== LOC106569365, Complement C3-like isoform X1, Salmo salar [A0A1S3LZ12] ==

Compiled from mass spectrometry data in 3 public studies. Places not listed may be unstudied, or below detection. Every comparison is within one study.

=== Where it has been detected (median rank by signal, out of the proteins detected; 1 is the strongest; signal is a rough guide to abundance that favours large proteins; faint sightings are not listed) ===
blood serum	no. 21 of 440 (1 study)
blood plasma	no. 24 of 370 (1 study)
pituitary gland	no. 3000 of 9400 (1 study)
telencephalon	no. 5500 of 9700 (1 study)
optic tectum	no. 5900 of 9400 (1 study)
cerebellum	no. 5900 of 9300 (1 study)
medulla oblongata	no. 6100 of 9100 (1 study)